Title: Calretinin (CALB2), Bos taurus

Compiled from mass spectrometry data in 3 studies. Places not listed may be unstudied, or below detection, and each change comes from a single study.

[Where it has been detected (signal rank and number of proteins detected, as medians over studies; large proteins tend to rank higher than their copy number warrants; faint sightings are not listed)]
- vitreous humor	no. 54 of 1200 (1 study)
- arcuate nucleus	no. 420 of 4300 (1 study)

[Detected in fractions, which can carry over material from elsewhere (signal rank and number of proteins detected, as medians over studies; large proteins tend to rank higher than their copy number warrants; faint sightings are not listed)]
- vitreous humor, extracellular vesicles	no. 77 of 970 (1 study)
- rod outer segments, membranes	no. 200 of 2900 (1 study)